## carA, Carbamoyl phosphate synthase small chain, Yersinia pestis

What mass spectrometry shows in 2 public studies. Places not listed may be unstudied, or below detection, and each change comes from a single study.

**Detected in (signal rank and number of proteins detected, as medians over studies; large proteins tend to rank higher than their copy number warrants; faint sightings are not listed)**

- cultured cells: rank 590 of 1600 (1 study)
- flea proventriculus (Yersinia pestis with Xenopsylla cheopis): rank 540 of 1300 (1 study)

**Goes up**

- Yersinia pestis KIM10+ grown in LB broth at 21 °C to mid-exponential phase; hdfR deletion vs wild type, grown at 21 °C: 1.8x (n=5)